== A0A0K8REQ9 (Putative calmodulin) in Ixodes ricinus ==

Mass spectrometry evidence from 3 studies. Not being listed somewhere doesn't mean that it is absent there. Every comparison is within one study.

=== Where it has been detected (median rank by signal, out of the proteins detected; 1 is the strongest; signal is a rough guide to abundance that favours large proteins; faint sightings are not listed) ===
- midgut	#420 of 800 (1 study)

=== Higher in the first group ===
- fully fed vs unfed, in midgut of Ixodes ricinus nymphs: 1.9× (n=3)
- 5 days of feeding vs unfed, in midgut of adult female Ixodes ricinus ticks: 2.4× (n=3)
- 4 days after detachment vs unfed, in midgut of adult female Ixodes ricinus ticks: 2.9× (n=3)
- 6 days after detachment vs unfed, in midgut of adult female Ixodes ricinus ticks: 2.6× (n=3)
- 11 days after detachment vs unfed, in midgut of adult female Ixodes ricinus ticks: 2.4× (n=3)